## MSC2 Probable zinc transporter MSC2 in Saccharomyces cerevisiae

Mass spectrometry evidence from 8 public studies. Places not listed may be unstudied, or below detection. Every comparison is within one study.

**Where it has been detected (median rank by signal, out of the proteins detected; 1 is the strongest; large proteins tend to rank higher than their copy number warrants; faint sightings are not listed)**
  cultured cells; rank 2700 of 3800 (5 studies, 1200 to 2700)

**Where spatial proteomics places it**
  endoplasmic reticulum; yeast cells

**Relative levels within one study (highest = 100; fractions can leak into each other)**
  fractions of cultured cells: ER membranes, Rtn1 immunoisolation 100, carbonate-washed membranes 25, crude membranes 17, whole 12

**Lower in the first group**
  Saccharomyces cerevisiae chemostat cultures at dilution rate 0.2 per hour; nitrogen limitation (C/N 50) vs carbon limitation: 1.5x (n=2)
  Saccharomyces cerevisiae chemostat cultures at dilution rate 0.2 per hour; nitrogen limitation (C/N 115) vs carbon limitation: 1.6x (n=2)
  clarified lysate of Saccharomyces cerevisiae BY4742 cells from log-phase culture; desiccated and rehydrated soluble fraction vs total lysate: 1.9x (n=3)